== Os01g0124650 protein (Os01g0124650), Oryza sativa ==

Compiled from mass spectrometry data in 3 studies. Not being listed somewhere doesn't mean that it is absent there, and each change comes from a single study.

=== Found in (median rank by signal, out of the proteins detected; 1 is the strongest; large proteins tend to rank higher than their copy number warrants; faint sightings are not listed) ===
- seedling | no. 220 of 4200 (1 study)
- shoot (Oryza sativa with Rhizoctonia solani) | no. 820 of 4300 (1 study)
- shoot | no. 940 of 4300 (1 study)
- leaf | no. 3200 of 6200 (1 study)

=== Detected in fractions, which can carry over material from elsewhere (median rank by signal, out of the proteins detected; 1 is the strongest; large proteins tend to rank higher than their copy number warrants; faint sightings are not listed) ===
- shoot, extracellular vesicles (Oryza sativa with Rhizoctonia solani) | no. 630 of 3300 (1 study)
- shoot, extracellular vesicles | no. 800 of 3900 (1 study)